## thrC (Threonine synthase) in Escherichia coli

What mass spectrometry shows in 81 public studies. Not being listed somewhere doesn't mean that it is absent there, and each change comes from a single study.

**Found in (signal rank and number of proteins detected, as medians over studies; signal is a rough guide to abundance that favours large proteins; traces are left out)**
* cultured cells (Escherichia coli with Piromyces finnis) | no. 370 of 1600 (1 study)
* cultured cells | no. 400 of 1600 (68 studies, middle half 200 to 530)
* cultured cells (Escherichia coli with Escherichia virus T7) | no. 620 of 2700 (1 study)
* cultured cells (Escherichia coli with Escherichia phage hildybeyeler) | no. 640 of 2400 (1 study)
* adhered cells | no. 440 of 1000 (1 study)
* biofilm | no. 670 of 2100 (2 studies, 520 to 820)
* cultured cells (Escherichia coli with Eggerthella lenta) | no. 700 of 1300 (1 study)
* SNU-C5 cells (Homo sapiens with Escherichia coli) | no. 6200 of 9100 (1 study)

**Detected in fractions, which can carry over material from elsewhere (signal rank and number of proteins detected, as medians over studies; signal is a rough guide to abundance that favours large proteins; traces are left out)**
* culture medium (Escherichia phage lambda with Escherichia coli) | no. 56 of 1500 (1 study)
* cultured cells, protein aggregates | no. 97 of 2400 (1 study)
* cultured cells, soluble fraction | no. 110 of 2100 (1 study)
* cultured cells, OOPS interphase | no. 210 of 1100 (1 study)
* cultured cells, insoluble fraction | no. 330 of 2100 (1 study)
* cultured cells, membranes | no. 300 of 1300 (1 study)

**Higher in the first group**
* Escherichia coli K-12 MG1655 cells | L31 deletion vs wild type | 1.6-fold (n=3)
* Escherichia coli K-12 DH5α cells grown in M9LB medium | early stationary phase vs exponential phase | 1.4-fold (n=3)
* OOPS interphase (protein-RNA adducts) from UV-cross-linked Escherichia coli K-12 DH5α cells grown in M9LB medium | early stationary phase vs exponential phase | 1.7-fold (n=3)
* Escherichia coli ATCC 25922 grown to early stationary phase in Mueller-Hinton broth | nitroxoline-resistant mutant M7 vs wild type | 1.8-fold (n=4)
* Escherichia coli K-12 MG1655 cultures | 5x rnpA49 amplification vs rnpA49 parent, both at 30 C | 1.3-fold (n=2)
* formatotrophic engineered Escherichia coli strains carrying a mevalonate pathway plasmid, grown on formate and glucose | K4M-derived strains (cnFDH) vs K4e parent (psFDH), during mevalonate production | 1.6-fold (n=4)
* engineered formatotrophic Escherichia coli K4 strains carrying the mevalonate pathway plasmid | K4M* strain vs K4e parental strain, during mevalonate production | 1.6-fold (n=4)
* engineered formatotrophic Escherichia coli K4 strains carrying the mevalonate pathway plasmid | evolved K4Me1 vs K4e parental strain, during mevalonate production | 1.7-fold (n=4)
* human SNU-C5 colorectal cancer cells | EPEC-0 infection (2 h) vs uninfected | 3.9-fold (n=2)
* human SNU-C5 colorectal cancer cells | EPEC-1 infection (2 h) vs uninfected | 24-fold (n=2)
* human SNU-C5 colorectal cancer cells | EPEC-2 infection (2 h) vs uninfected | 16-fold (n=2)
* human SNU-C5 colorectal cancer cells | EPEC-1 TirAA infection (2 h) vs uninfected | 27-fold (n=2)

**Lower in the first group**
* Escherichia coli MG1655 cultures | ssrA deletion vs wild type, mid-log in LB | 1.5-fold (n=3)
* Escherichia coli K-12 cells | norvaline added vs no addition, editing-deficient IleRS | 1.7-fold (n=4)
* Escherichia coli W3110 Δrha cells carrying a rhamnose-inducible expression vector, grown in LB | periplasmic hGH production (PhoA signal peptide) vs empty vector | 1.9-fold (n=3)
* extraintestinal pathogenic Escherichia coli strain UTI89 grown in LB to mid-log phase | miaA deletion vs wild type | 2.5-fold (n=3)
* Escherichia coli MG1655 cultures grown to mid-log phase | relA spoT double mutant vs wild type | 2.4-fold (n=3)
* Escherichia coli K-12 DH5α cells grown in M9LB medium | exponential phase vs lag phase | 1.9-fold (n=3)
* OOPS interphase (protein-RNA adducts) from UV-cross-linked Escherichia coli K-12 DH5α cells grown in M9LB medium | exponential phase vs lag phase | 1.9-fold (n=3)
* Escherichia coli ATCC 25922 grown to early stationary phase in Mueller-Hinton broth | nitroxoline-resistant mutant M1 vs wild type | 1.9-fold (n=4)
* Escherichia coli ATCC 25922 grown to early stationary phase in Mueller-Hinton broth | nitroxoline-resistant mutant M10 vs wild type | 3.3-fold (n=4)
* Escherichia coli BW25113 cells grown anaerobically in LB with nitrate | tusA deletion vs wild type | 2.3-fold (n=3)
* Escherichia coli BW25113 cells grown anaerobically in LB with nitrate | mnmA deletion vs wild type | 1.8-fold (n=3)
* Escherichia coli ATCC 25922 cells grown in LB to early stationary phase | corramycin (0.125x MIC) vs DMSO | 2.1-fold (n=4)
* Escherichia coli BW25113 cells grown in M9 minimal medium | glucose plus casamino acids vs glucose only, wild type | 4.4-fold (n=3)
* Escherichia coli BW25113 cells grown in M9 minimal medium | glucose plus casamino acids vs glucose only, argR deletion | 2.7-fold (n=3)
* Escherichia coli cells grown in M9 minimal medium | glucose plus casamino acids vs glucose only, strain LY177 | 3.8-fold (n=3)
* soluble fraction of E. coli delta metC cells grown in minimal medium to stationary phase | Resc4 expression vs natural metC expression | 1.7-fold (n=3)

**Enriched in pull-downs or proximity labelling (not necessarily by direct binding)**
* probe-labelled proteins enriched from live Escherichia coli K12 ΔpdxJ cells | PL6 probe enrichment vs DMSO | 2.1-fold (n=3)
* photoaffinity probe streptavidin pull-downs from Escherichia coli K-12 lysate | phosphohistidine analog probe pull-down vs methyl control probe pull-down | 2-fold (n=3)
* soluble lysate of Escherichia coli on Ni-NTA columns | Resc4 pull-down vs column without bait | 3.6-fold (n=2)

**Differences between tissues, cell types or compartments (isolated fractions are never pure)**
* Escherichia coli K-12 MG1655 cells grown in LB to early stationary phase | Tris/Triton X-100-soluble fraction vs Tris-soluble fraction | quantified only in Tris-soluble (n=3)
* Escherichia coli cultured cells | outer membrane vesicles vs parent whole bacteria | 11-fold lower (n=3)